Staphylococcus aureus SAUSA300_1203, DNA-binding protein

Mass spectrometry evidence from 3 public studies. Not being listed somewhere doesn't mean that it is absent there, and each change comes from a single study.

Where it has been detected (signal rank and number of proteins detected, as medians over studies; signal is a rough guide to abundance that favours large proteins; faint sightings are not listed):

- cultured cells | no. 850 of 1300 (1 study)

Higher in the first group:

- 16 h vs 3 h of growth, in cells of Staphylococcus aureus USA300 LAC grown in TSB: 2-fold (n=4)
- 16 h vs 3 h of growth, in secreted proteins from Staphylococcus aureus USA300 LAC cultures grown in TSB: 3.3-fold (n=4)

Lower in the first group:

- 6 µM L15 (5 h) vs DMSO, in Staphylococcus aureus USA300 Lac (JE2) cells: 2.1-fold (n=4)
- growth in milk vs growth on BHI, in Staphylococcus aureus JE2 (MRSA) cultures grown on agar: 1.9-fold (n=5)
- growth in milk vs growth on bovine serum, in Staphylococcus aureus JE2 (MRSA) cultures grown on agar: 1.8-fold (n=5)